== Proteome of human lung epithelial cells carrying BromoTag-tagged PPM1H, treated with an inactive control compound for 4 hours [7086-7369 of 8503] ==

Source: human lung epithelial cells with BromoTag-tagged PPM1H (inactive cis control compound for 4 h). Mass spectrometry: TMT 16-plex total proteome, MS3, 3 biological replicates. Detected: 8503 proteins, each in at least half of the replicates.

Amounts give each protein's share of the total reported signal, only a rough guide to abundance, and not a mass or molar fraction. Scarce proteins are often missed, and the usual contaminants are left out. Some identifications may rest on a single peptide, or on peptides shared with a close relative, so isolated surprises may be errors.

7086. RAVER2  2.9 ppm
7087. GZF1  2.9 ppm
7088. ZNF219  2.9 ppm
7089. RAD51C  2.9 ppm
7090. PLPP1  2.9 ppm
7091. STXBP5  2.9 ppm
7092. THAP4  2.9 ppm
7093. CAV2  2.9 ppm
7094. MAPT  2.9 ppm
7095. SLFN13  2.9 ppm
7096. KLHL7  2.9 ppm
7097. P2RX4  2.9 ppm
7098. PPP1R3D  2.9 ppm
7099. PRUNE2  2.9 ppm
7100. MAP4K2  2.9 ppm
7101. SETD1B  2.9 ppm
7102. TGFB2  2.9 ppm
7103. APH1B  2.9 ppm
7104. SELENOK  2.9 ppm
7105. MTERF1  2.9 ppm
7106. PHF1  2.9 ppm
7107. ARHGEF10L  2.9 ppm
7108. EFNB2  2.9 ppm
7109. UBL3  2.9 ppm
7110. GPBP1  2.9 ppm
7111. SAMD9  2.9 ppm
7112. QPRT  2.8 ppm
7113. ZMAT5  2.8 ppm
7114. TRIM13  2.8 ppm
7115. BEND3  2.8 ppm
7116. POLR3H  2.8 ppm
7117. SAV1  2.8 ppm
7118. TGFBRAP1  2.8 ppm
7119. MAP9  2.8 ppm
7120. UXS1  2.8 ppm
7121. KITLG  2.8 ppm
7122. FIRRM  2.8 ppm
7123. MFGE8  2.8 ppm
7124. KNL1  2.8 ppm
7125. LIAT1  2.8 ppm
7126. SNX19  2.8 ppm
7127. PTOV1  2.8 ppm
7128. RAB31  2.8 ppm
7129. NARF  2.8 ppm
7130. KANSL2  2.8 ppm
7131. XRCC3  2.8 ppm
7132. IFIH1  2.8 ppm
7133. NPHP3  2.8 ppm
7134. ABL1  2.8 ppm
7135. P3H4  2.8 ppm
7136. RPGR  2.8 ppm
7137. OR5K1  2.8 ppm
7138. EFEMP1  2.8 ppm
7139. BIRC5  2.8 ppm
7140. ZNF629  2.8 ppm
7141. BCLAF3  2.8 ppm
7142. KIF18B  2.8 ppm
7143. PYROXD2  2.8 ppm
7144. INPP5B  2.8 ppm
7145. TRIT1  2.8 ppm
7146. PHF12  2.8 ppm
7147. SOS2  2.8 ppm
7148. FAM89B  2.8 ppm
7149. ADH6  2.8 ppm
7150. PDK1  2.8 ppm
7151. PCNX3  2.8 ppm
7152. DHRS13  2.8 ppm
7153. FUNDC1  2.8 ppm
7154. ABCA3  2.8 ppm
7155. GMIP  2.8 ppm
7156. HECW1  2.8 ppm
7157. STMN3  2.7 ppm
7158. PRR11  2.7 ppm
7159. PPP1R16A  2.7 ppm
7160. CEP135  2.7 ppm
7161. SLC35A2  2.7 ppm
7162. KRIT1  2.7 ppm
7163. TNKS  2.7 ppm
7164. KDM3A  2.7 ppm
7165. TBPL1  2.7 ppm
7166. C15orf39  2.7 ppm
7167. LAMA3  2.7 ppm
7168. COL5A3  2.7 ppm
7169. TMUB2  2.7 ppm
7170. MLLT10  2.7 ppm
7171. RBL1  2.7 ppm
7172. EXT1  2.7 ppm
7173. CTNNAL1  2.7 ppm
7174. SGPP2  2.7 ppm
7175. PTPN3  2.7 ppm
7176. IFIT2  2.7 ppm
7177. MAST2  2.7 ppm
7178. MTRFR  2.7 ppm
7179. LRIG1  2.7 ppm
7180. IGFBP2  2.7 ppm
7181. KIAA1549  2.7 ppm
7182. EOLA1  2.7 ppm
7183. ANK2  2.7 ppm
7184. NEFL  2.7 ppm
7185. LIN28B  2.7 ppm
7186. VASN  2.7 ppm
7187. CENPO  2.7 ppm
7188. FOXC1  2.7 ppm
7189. GON4L  2.7 ppm
7190. GNB5  2.7 ppm
7191. C5AR1  2.6 ppm
7192. ZDHHC24  2.6 ppm
7193. POLM  2.6 ppm
7194. FAM204A  2.6 ppm
7195. UBN1  2.6 ppm
7196. SLC25A30  2.6 ppm
7197. SLC11A2  2.6 ppm
7198. FBXL4  2.6 ppm
7199. MFSD14A  2.6 ppm
7200. UBL7  2.6 ppm
7201. ODF2  2.6 ppm
7202. CNST  2.6 ppm
7203. SNAPC5  2.6 ppm
7204. LDHD  2.6 ppm
7205. BST1  2.6 ppm
7206. RAB43  2.6 ppm
7207. MARCHF7  2.6 ppm
7208. AGPAT2  2.6 ppm
7209. RAB3IP  2.6 ppm
7210. TJAP1  2.6 ppm
7211. BBS2  2.6 ppm
7212. MSL3  2.6 ppm
7213. TIPIN  2.6 ppm
7214. MAFG  2.6 ppm
7215. ZHX1-C8orf76  2.6 ppm
7216. CDRT15  2.6 ppm
7217. ARID3A  2.6 ppm
7218. MTMR14  2.6 ppm
7219. ARL4C  2.6 ppm
7220. HTRA1  2.6 ppm
7221. HELB  2.6 ppm
7222. SEC22A  2.6 ppm
7223. ST6GAL1  2.6 ppm
7224. SNRNP25  2.6 ppm
7225. TBC1D1  2.6 ppm
7226. FCHSD1  2.6 ppm
7227. FBXO4  2.6 ppm
7228. GPR39  2.6 ppm
7229. PPT2  2.6 ppm
7230. BHLHE40  2.6 ppm
7231. CTIF  2.6 ppm
7232. ANAPC11  2.6 ppm
7233. CLSTN1  2.5 ppm
7234. LATS1  2.5 ppm
7235. NAGPA  2.5 ppm
7236. LRIF1  2.5 ppm
7237. RPS6KA5  2.5 ppm
7238. TPRG1L  2.5 ppm
7239. KLHL22  2.5 ppm
7240. KXD1  2.5 ppm
7241. CHST12  2.5 ppm
7242. CRTC1  2.5 ppm
7243. MITD1  2.5 ppm
7244. MINDY2  2.5 ppm
7245. TRAF3  2.5 ppm
7246. FCHSD2  2.5 ppm
7247. MBIP  2.5 ppm
7248. LRP12  2.5 ppm
7249. BCL2L12  2.5 ppm
7250. USP53  2.5 ppm
7251. YY2  2.5 ppm
7252. CEBPA  2.5 ppm
7253. DYNC2I1  2.5 ppm
7254. ASF1B  2.5 ppm
7255. NSD1  2.5 ppm
7256. B9D2  2.5 ppm
7257. VPS13B  2.5 ppm
7258. TMEM231  2.5 ppm
7259. FBXO6  2.5 ppm
7260. CDT1  2.5 ppm
7261. ANKRD44  2.5 ppm
7262. MIS18A  2.5 ppm
7263. ACD  2.5 ppm
7264. BRIP1  2.5 ppm
7265. SGCE  2.5 ppm
7266. ATG10  2.5 ppm
7267. ZNF644  2.5 ppm
7268. ACSM4  2.5 ppm
7269. FAM8A1  2.5 ppm
7270. MYO10  2.5 ppm
7271. ACOT11  2.5 ppm
7272. WDR25  2.5 ppm
7273. SMCR8  2.5 ppm
7274. SS18  2.5 ppm
7275. KLHDC10  2.5 ppm
7276. ZBTB20  2.5 ppm
7277. DENND4B  2.5 ppm
7278. NAA38  2.5 ppm
7279. RERE  2.5 ppm
7280. P3H2  2.5 ppm
7281. MED30  2.5 ppm
7282. NTAN1  2.5 ppm
7283. ZHX3  2.4 ppm
7284. ARHGAP10  2.4 ppm
7285. TECPR2  2.4 ppm
7286. PSMC3IP  2.4 ppm
7287. ZDHHC16  2.4 ppm
7288. SGK2  2.4 ppm
7289. LEPROT  2.4 ppm
7290. RFX3  2.4 ppm
7291. SNX10  2.4 ppm
7292. CDK2AP1  2.4 ppm
7293. GATAD1  2.4 ppm
7294. APBA3  2.4 ppm
7295. LTBP3  2.4 ppm
7296. RIPOR1  2.4 ppm
7297. C2CD3  2.4 ppm
7298. HCFC2  2.4 ppm
7299. CDK10  2.4 ppm
7300. FOXL1  2.4 ppm
7301. ARHGAP8  2.4 ppm
7302. DHRS2  2.4 ppm
7303. MBOAT2  2.4 ppm
7304. ZNF593  2.4 ppm
7305. MTSS2  2.4 ppm
7306. SP2  2.4 ppm
7307. BCORL1  2.4 ppm
7308. BCL2L2  2.4 ppm
7309. S100PBP  2.4 ppm
7310. EYA3  2.4 ppm
7311. WDTC1  2.4 ppm
7312. CMTM4  2.4 ppm
7313. PRR15L  2.4 ppm
7314. ZBTB45  2.4 ppm
7315. COP1  2.4 ppm
7316. LEPROTL1  2.4 ppm
7317. ETV3  2.4 ppm
7318. SBF2  2.4 ppm
7319. COA8  2.4 ppm
7320. SPRED1  2.4 ppm
7321. AIRIM  2.4 ppm
7322. HAGHL  2.4 ppm
7323. SLC17A5  2.4 ppm
7324. FAM118A  2.3 ppm
7325. MPLKIP  2.3 ppm
7326. CREBZF  2.3 ppm
7327. SMYD4  2.3 ppm
7328. MACIR  2.3 ppm
7329. ABRAXAS1  2.3 ppm
7330. POLL  2.3 ppm
7331. PHF19  2.3 ppm
7332. INSL4  2.3 ppm
7333. PLXND1  2.3 ppm
7334. SZT2  2.3 ppm
7335. LMBR1  2.3 ppm
7336. TNRC18  2.3 ppm
7337. S1PR3  2.3 ppm
7338. CHURC1  2.3 ppm
7339. CHSY1  2.3 ppm
7340. IFT43  2.3 ppm
7341. SIPA1L2  2.3 ppm
7342. LPIN3  2.3 ppm
7343. TAF3  2.3 ppm
7344. ZNF581  2.3 ppm
7345. ZRANB3  2.3 ppm
7346. SNX24  2.3 ppm
7347. PAQR4  2.3 ppm
7348. SAMD11  2.3 ppm
7349. GLIPR2  2.3 ppm
7350. ZFYVE9  2.3 ppm
7351. FBXW9  2.3 ppm
7352. N4BP2  2.3 ppm
7353. KHDRBS3  2.3 ppm
7354. HDAC8  2.3 ppm
7355. DHDDS  2.3 ppm
7356. NRG1  2.3 ppm
7357. AZI2  2.3 ppm
7358. ING4  2.3 ppm
7359. TWSG1  2.3 ppm
7360. WDSUB1  2.3 ppm
7361. LUM  2.3 ppm
7362. NPAT  2.3 ppm
7363. LCOR  2.3 ppm
7364. ATXN1  2.3 ppm
7365. MFSD1  2.3 ppm
7366. CROCC  2.2 ppm
7367. SPG11  2.2 ppm
7368. FSTL3  2.2 ppm
7369. PIGN  2.2 ppm